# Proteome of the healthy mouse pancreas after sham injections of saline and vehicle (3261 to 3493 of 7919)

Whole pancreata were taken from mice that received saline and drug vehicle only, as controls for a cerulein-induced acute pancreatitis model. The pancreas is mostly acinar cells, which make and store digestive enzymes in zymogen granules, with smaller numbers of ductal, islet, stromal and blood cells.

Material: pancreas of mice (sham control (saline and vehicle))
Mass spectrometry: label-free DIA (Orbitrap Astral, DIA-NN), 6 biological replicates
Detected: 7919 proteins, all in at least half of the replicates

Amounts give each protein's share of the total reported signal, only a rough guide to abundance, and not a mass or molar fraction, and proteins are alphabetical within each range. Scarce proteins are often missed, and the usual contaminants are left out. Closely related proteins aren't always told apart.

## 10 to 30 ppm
Acetyl-CoA carboxylase 1 (Acaca) [Q5SWU9]; Armadillo repeat-containing protein 10 (Armc10) [Q9D0L7]; Polyribonucleotide 5'-hydroxyl-kinase Clp1 (Clp1) [Q99LI9]; Collagen alpha-1(XVIII) chain (Col18a1) [P39061]; Cytochrome c oxidase assembly protein COX16 homolog, mitochondrial (Cox16) [Q9CR63]; DDB1- and CUL4-associated factor 8 (Dcaf8) [Q8N7N5]; DENN domain-containing protein 10 (Dennd10) [Q9D8N2]; ATP-dependent DNA/RNA helicase DHX36 (Dhx36) [Q8VHK9]; Dr1-associated corepressor (Drap1) [Q9D6N5]; Protein enabled homolog (Enah) [Q03173]; Epidermal growth factor receptor substrate 15 (Eps15) [P42567]; Exosome complex component MTR3 (Exosc6) [Q8BTW3]; Protein FAM91A1 (Fam91a1) [Q3UVG3]; Fibroleukin (Fgl2) [P12804]; GTPase-activating protein and VPS9 domain-containing protein 1 (Gapvd1) [Q6PAR5]; Gamma-glutamylcyclotransferase (Ggct) [Q9D7X8]; Guanine nucleotide-binding protein-like 1 (Gnl1) [P36916]; Guanine nucleotide-binding protein-like 3 (Gnl3) [Q8CI11]; Immunity-related GTPase family M protein 3 (Igtp) [Q9DCE9]; LIM and senescent cell antigen-like-containing domain protein 1 (Lims1) [Q99JW4]; Large ribosomal subunit protein uL1m (Mrpl1) [Q99N96]; Metastasis-associated protein MTA3 (Mta3) [Q924K8]; NADH dehydrogenase [ubiquinone] flavoprotein 3, mitochondrial (Ndufv3) [Q8BK30]; cGMP-dependent 3',5'-cyclic phosphodiesterase (Pde2a) [Q922S4]; [Pyruvate dehydrogenase (acetyl-transferring)] kinase isozyme 3, mitochondrial (Pdk3) [Q922H2]; Peroxisomal targeting signal 1 receptor (Pex5) [O09012]; Protein O-glucosyltransferase 1 (Poglut1) [Q8BYB9]; DNA-directed RNA polymerases I, II, and III subunit RPABC1 (Polr2e) [Q80UW8]; Protein phosphatase 1B (Ppm1b) [P36993]; Rap1 GTPase-GDP dissociation stimulator 1 (Rap1gds1) [E9Q912].
Syntenin-1 (Sdcbp) [O08992]; Splicing factor 3B subunit 4 (Sf3b4) [Q8QZY9]; Cohesin subunit SA-2 (Stag2) [O35638]; Insulin-like growth factor-binding protein 3 receptor (Tmem219) [Q9D123]; Mitochondrial import receptor subunit TOM34 (Tomm34) [Q9CYG7]; Tetratricopeptide repeat protein 39A (Ttc39a) [A2ACP1]; Zinc finger and BTB domain-containing protein 1 (Zbtb1) [Q91VL9]; Zinc finger protein ZPR1 (Zpr1) [Q62384].

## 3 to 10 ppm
Acetoacetyl-CoA synthetase (Aacs) [Q9D2R0]; Angio-associated migratory cell protein (Aamp) [Q3TJ22]; Acyl-CoA-binding domain-containing protein 5 (Acbd5) [Q5XG73]; Angiotensin-converting enzyme (Ace) [P09470]; Acetyl-coenzyme A synthetase 2-like, mitochondrial (Acss1) [Q99NB1]; Afamin (Afm) [O89020]; Aldose reductase-related protein 2 (Akr1b8) [P45377]; Ankyrin repeat domain-containing protein 40 (Ankrd40) [Q5SUE8]; Rho GTPase-activating protein 32 (Arhgap32) [Q811P8]; Rho guanine nucleotide exchange factor 28 (Arhgef28) [P97433]; Armadillo-like helical domain-containing protein 3 (Armh3) [Q6PD19]; Beta-arrestin-2 (Arrb2) [Q91YI4]; Arf-GAP with SH3 domain, ANK repeat and PH domain-containing protein 2 (Asap2) [Q7SIG6]; BRISC and BRCA1-A complex member 1 (Babam1) [Q3UI43]; BAR/IMD domain-containing adapter protein 2 (Baiap2) [Q8BKX1].
Bridging integrator 3 (Bin3) [Q9JI08]; Complement component C9 (C9) [P06683]; Endosialin (Cd248) [Q91V98]; CUGBP Elav-like family member 1 (Celf1) [P28659]; Ceramide synthase 6 (Cers6) [Q8C172]; Complement factor I (Cfi) [Q61129]; Coiled-coil-helix-coiled-coil-helix domain-containing protein 7 (Chchd7) [Q8K2Q5]; Chromogranin-A (Chga) [P26339]; Choline/ethanolamine kinase (Chkb) [O55229]; Charged multivesicular body protein 2b (Chmp2b) [Q8BJF9]; CLIP-associating protein 1 (Clasp1) [Q80TV8]; CKLF-like MARVEL transmembrane domain-containing protein 7 (Cmtm7) [Q9ESD6]; Cytochrome c oxidase assembly protein COX20, mitochondrial (Cox20) [Q9D7J4]; Carboxypeptidase N catalytic chain (Cpn1) [Q9JJN5]; Serine/threonine-protein phosphatase CPPED1 (Cpped1) [Q8BFS6].
EF-hand calcium-binding domain-containing protein 4B (Cracr2a) [Q3UP38]; Quinone oxidoreductase-like protein 2 (Cryzl2) [Q3UNZ8]; Tyrosine-protein kinase CSK (Csk) [P41241]; Beta-catenin-like protein 1 (Ctnnbl1) [Q9CWL8]; Homeobox protein cut-like 1 (Cux1) [P53564]; Small ribosomal subunit protein mS29 (Dap3) [Q9ER88]; Protein DDI1 homolog 2 (Ddi2) [A2ADY9]; Putative pre-mRNA-splicing factor ATP-dependent RNA helicase DHX32 (Dhx32) [Q8BZS9]; DnaJ homolog subfamily B member 12 (Dnajb12) [Q9QYI4]; DnaJ homolog subfamily C member 10 (Dnajc10) [Q9DC23]; Dedicator of cytokinesis protein 2 (Dock2) [Q8C3J5]; Dedicator of cytokinesis protein 5 (Dock5) [B2RY04]; Etoposide-induced protein 2.4 (Ei24) [Q61070]; Cytosolic endo-beta-N-acetylglucosaminidase (Engase) [Q8BX80]; Alpha-endosulfine (Ensa) [P60840].
Epidermal growth factor receptor substrate 15-like 1 (Eps15l1) [Q60902]; Endoplasmic reticulum metallopeptidase 1 (Ermp1) [Q3UVK0]; Exocyst complex component 2 (Exoc2) [Q9D4H1]; Exocyst complex component 4 (Exoc4) [O35382]; Exosome complex component RRP46 (Exosc5) [Q9CRA8]; Exostosin-like 3 (Extl3) [Q9WVL6]; Protein FAM83H (Fam83h) [Q148V8]; L-fucose kinase (Fcsk) [Q7TMC8]; Peptidyl-prolyl cis-trans isomerase FKBP8 (Fkbp8) [O35465]; Galanin peptides (Gal) [P47212]; Glutamine amidotransferase-like class 1 domain-containing protein 1 (Gatd1) [Q8BFQ8]; Guanylate-binding protein 2 (Gbp2) [Q9Z0E6]; GDP-D-glucose phosphorylase 1 (Gdpgp1) [Q3TLS3]; Guanine nucleotide-binding protein G(o) subunit alpha (Gnao1) [P18872]; N-acetylglucosamine-6-sulfatase (Gns) [Q8BFR4].
Glycogen synthase kinase-3 alpha (Gsk3a) [Q2NL51]; General transcription factor 3C polypeptide 4 (Gtf3c4) [Q8BMQ2]; HCLS1-associated protein X-1 (Hax1) [O35387]; High mobility group protein B3 (Hmgb3) [O54879]; 17S U2 SnRNP complex component HTATSF1 (Htatsf1) [Q8BGC0]; Probable gluconokinase (Idnk) [Q8R0J8]; Protein Red (Ik) [Q9Z1M8]; Probable E3 ubiquitin-protein ligase IRF2BPL (Irf2bpl) [Q8K3X4]; Integrin beta-3 (Itgb3) [O54890]; Inter-alpha-trypsin inhibitor heavy chain H5 (Itih5) [Q8BJD1]; Integral membrane protein 2B (Itm2b) [O89051]; Inositol 1,4,5-trisphosphate-gated calcium channel ITPR3 (Itpr3) [P70227]; Junction-mediating and -regulatory protein (Jmy) [Q9QXM1]; Histone acetyltransferase KAT7 (Kat7) [Q5SVQ0]; Potassium channel tetramerisation domain containing 14 (Kctd14) [A0A0U1RPG8].
Trans-L-3-hydroxyproline dehydratase (L3hypdh) [Q9CXA2]; Serine beta-lactamase-like protein LACTB, mitochondrial (Lactb) [Q9EP89]; Laminin subunit alpha-5 (Lama5) [Q61001]; LIM domain-containing protein 1 (Limd1) [Q9QXD8]; Protein LLP homolog (Llph) [Q9D945]; Leucine zipper protein 1 (Luzp1) [Q8R4U7]; Microtubule-associated protein RP/EB family member 3 (Mapre3) [Q6PER3]; Cell surface glycoprotein MUC18 (Mcam) [Q8R2Y2]; Methylmalonic aciduria type A homolog, mitochondrial (Mmaa) [Q8C7H1]; MOB-like protein phocein (Mob4) [Q6PEB6]; Molybdenum cofactor biosynthesis protein 1 (Mocs1) [Q5RKZ7]; Adenylyltransferase and sulfurtransferase MOCS3 (Mocs3) [A2BDX3]; Putative helicase MOV-10 (Mov10) [P23249]; MAGUK p55 subfamily member 7 (Mpp7) [Q8BVD5]; Small ribosomal subunit protein mS27 (Mrps27) [Q8BK72].
Small ribosomal subunit protein mS34 (Mrps34) [Q9JIK9]; Metastasis-associated protein MTA2 (Mta2) [Q9R190]; Major urinary protein 12 (Mup14) [A2CEK7]; Alpha-N-acetylglucosaminidase (Naglu) [O88325]; Asparaginyl-tRNA synthetase (Nars2) [Q8BGV0]; Bifunctional heparan sulfate N-deacetylase/N-sulfotransferase 1 (Ndst1) [Q3UHN9]; Acyl carrier protein, mitochondrial (Ndufab1) [Q9CR21]; Serine/threonine-protein kinase Nek7 (Nek7) [Q9ES74]; NFU1 iron-sulfur cluster scaffold homolog, mitochondrial (Nfu1) [Q9QZ23]; Nuclear transcription factor, X-box binding-like 1 (Nfxl1) [E9Q8I7]; Protein NipSnap homolog 3B (Nipsnap3b) [Q9CQE1]; Notchless protein homolog 1 (Nle1) [Q8VEJ4]; Nucleoside diphosphate kinase 6 (Nme6) [O88425]; GTPase NRas (Nras) [P08556]; NAD-capped RNA hydrolase NUDT12 (Nudt12) [Q9DCN1].
Diphosphoinositol polyphosphate phosphohydrolase 2 (Nudt4) [Q8R2U6]; Nuclear pore complex protein Nup153 (Nup153) [E9Q3G8]; UDP-N-acetylglucosamine--peptide N-acetylglucosaminyltransferase 110 kDa subunit (Ogt) [Q8CGY8]; Oxysterol-binding protein-related protein 1 (Osbpl1a) [Q91XL9]; Peptidyl-glycine alpha-amidating monooxygenase (Pam) [P97467]; Protein-L-isoaspartate O-methyltransferase domain-containing protein 1 (Pcmtd1) [P59913]; Choline-phosphate cytidylyltransferase A (Pcyt1a) [P49586]; Ethanolamine-phosphate cytidylyltransferase (Pcyt2) [Q922E4]; [Pyruvate dehydrogenase (acetyl-transferring)] kinase isozyme 2, mitochondrial (Pdk2) [Q9JK42]; Prefoldin subunit 5 (Pfdn5) [Q9WU28]; 5-phosphohydroxy-L-lysine phospho-lyase (Phykpl) [Q8R1K4]; GPI alpha-1,2-mannosyltransferase 3 (Pigb) [Q9JJQ0]; Serine/threonine-protein kinase N1 (Pkn1) [P70268]; Polymerase delta-interacting protein 3 (Poldip3) [Q8BG81]; DNA-directed RNA polymerases I, II, and III subunit RPABC3 (Polr2h) [Q923G2].
Peptidyl-prolyl cis-trans isomerase-like 1 (Ppil1) [Q9D0W5]; Serine/threonine-protein phosphatase 2A 56 kDa regulatory subunit alpha isoform (Ppp2r5a) [Q6PD03]; Small ribosomal subunit protein mS39 (Ptcd3) [Q14C51]; Prostacyclin synthase (Ptgis) [O35074]; Pseudouridylate synthase 1 homolog (Pus1) [Q9WU56]; UPF0598 protein C8orf82 homolog (Q8VE95); Small membrane A-kinase anchor protein (Q9CPS8); UPF0235 protein C15orf40 homolog (Q9CRC3); Rab11 family-interacting protein 5 (Rab11fip5) [Q8R361]; Rab-like protein 3 (Rabl3) [Q9D4V7]; Double-strand-break repair protein rad21 homolog (Rad21) [Q61550]; mRNA export factor (Rae1) [Q8C570]; Ras-related protein Rap-2b (Rap2b) [P61226]; Splicing factor 45 (Rbm17) [Q8JZX4]; Retinol-binding protein 4 (Rbp4) [Q00724].
Reticulocalbin-2 (Rcn2) [Q8BP92]; Receptor expression-enhancing protein 3 (Reep3) [Q99KK1]; RalBP1-associated Eps domain-containing protein 1 (Reps1) [O54916]; E3 ubiquitin-protein ligase RNF185 (Rnf185) [Q91YT2]; RING finger protein 214 (Rnf214) [Q8BFU3]; Ribonuclease P protein subunit p30 (Rpp30) [O88796]; Regulatory-associated protein of mTOR (Rptor) [Q8K4Q0]; Ras-related GTP-binding protein A (Rraga) [Q80X95]; RRP15-like protein (Rrp15) [Q9CYX7]; RNA 3'-terminal phosphate cyclase (RtcA) [Q9D7H3]; Scaffold attachment factor B2 (Safb2) [Q80YR5]; Thialysine N-epsilon-acetyltransferase (Sat2) [Q6P8J2]; Selenoprotein K (Selenok) [Q9JLJ1]; Leucine-rich repeat protein SHOC-2 (Shoc2) [O88520]; Mitochondrial adenyl nucleotide antiporter SLC25A24 (Slc25a24) [Q8BMD8].
UDP-N-acetylglucosamine transporter (Slc35a3) [Q8R1T4]; Choline transporter-like protein 2 (Slc44a2) [Q8BY89]; Structural maintenance of chromosomes flexible hinge domain-containing protein 1 (Smchd1) [Q6P5D8]; Telomerase-binding protein EST1A (Smg6) [P61406]; Survival of motor neuron-related-splicing factor 30 (Smndc1) [Q8BGT7]; Gamma-synuclein (Sncg) [Q9Z0F7]; Sperm-associated antigen 7 (Spag7) [Q7TNE3]; Spectrin alpha chain, erythrocytic 1 (Spta1) [P08032]; Sequestosome-1 (Sqstm1) [Q64337]; Serine/arginine-rich splicing factor 4 (Srsf4) [Q8VE97]; StAR-related lipid transfer protein 5 (Stard5) [Q9EPQ7]; Serine/threonine-protein kinase 38-like (Stk38l) [Q7TSE6]; Syntaxin-binding protein 1 (Stxbp1) [O08599]; Sulfotransferase 1A1 (Sult1a1) [P52840]; Sulfite oxidase, mitochondrial (Suox) [Q8R086].
Surfeit locus protein 1 (Surf1) [P09925]; Deoxyribonuclease TATDN1 (Tatdn1) [Q6P8M1]; TBC1 domain family member 17 (Tbc1d17) [Q8BYH7]; tRNA (guanine(6)-N(2))-methyltransferase THUMP3 (Thumpd3) [P97770]; TOM1-like protein 1 (Tom1l1) [Q923U0]; Torsin-1B (Tor1b) [Q9ER41]; Cdc42-interacting protein 4 (Trip10) [Q8CJ53]; non-specific serine/threonine protein kinase (Trp53rka) [Q5U452]; Alpha-tocopherol transfer protein (Ttpa) [Q8BWP5]; Terminal uridylyltransferase 7 (Tut7) [Q5BLK4]; U2 snRNP-associated SURP motif-containing protein (U2surp) [Q6NV83]; NEDD8-activating enzyme E1 catalytic subunit (Uba3) [Q8C878]; Ubiquitin-associated protein 2 (Ubap2) [Q91VX2]; Ubiquitin conjugation factor E4 A (Ube4a) [E9Q735]; Ubiquitin conjugation factor E4 B (Ube4b) [Q9ES00].
Ubiquilin-2 (Ubqln2) [Q9QZM0]; E3 ubiquitin-protein ligase UBR2 (Ubr2) [Q6WKZ8]; UBX domain-containing protein 8 (Ubxn8) [Q9QZ49]; Vesicle-associated membrane protein 7 (Vamp7) [P70280]; Valine--tRNA ligase, mitochondrial (Vars2) [Q3U2A8]; Vacuolar ATPase assembly protein VMA12 (Vma12) [Q5SYH2]; Serine/threonine-protein kinase VRK1 (Vrk1) [Q80X41]; WASH complex subunit 5 (Washc5) [Q8C2E7]; WD repeat-containing protein 55 (Wdr55) [Q9CX97]; tRNA (34-2'-O)-methyltransferase regulator WDR6 (Wdr6) [Q99ME2]; Methylosome protein WDR77 (Wdr77) [Q99J09]; Zinc finger CCCH domain-containing protein 4 (Zc3h4) [Q6ZPZ3]; Zinc finger CCCH type containing 7 A (Zc3h7a) [E9PWW6]; Palmitoyltransferase ZDHHC17 (Zdhhc17) [Q80TN5]; Zinc finger protein 22 (Znf22) [Q9ERU3].